**LRRC3, Leucine-rich repeat-containing protein 3, Homo sapiens**

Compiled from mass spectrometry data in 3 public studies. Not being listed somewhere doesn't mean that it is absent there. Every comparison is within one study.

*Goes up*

iPSC 201B7 vs parental dermal fibroblasts, in human induced pluripotent stem cells 201B7 vs human dermal fibroblasts HDF1388 in culture: quantified only in iPSC (n=3)
day 4 of differentiation vs day 0 iPSCs, in human Ff-I01 iPSCs differentiated into hepatocyte-like cells in 2D culture: 3.2× (n=2)
day 7 of differentiation vs day 0 iPSCs, in human Ff-I01 iPSCs differentiated into hepatocyte-like cells in 2D culture: 3.2× (n=3)
day 9 of differentiation vs day 0 iPSCs, in human Ff-I01 iPSCs differentiated into hepatocyte-like cells in 2D culture: 2.5× (n=3)
day 11 of differentiation vs day 0 iPSCs, in human Ff-I01 iPSCs differentiated into hepatocyte-like cells in 2D culture: 2.4× (n=3); this study has 3 more such comparisons

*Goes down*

narciclasine (24 h) vs DMSO, in human HMC3 microglial cells: 5.5× (n=3)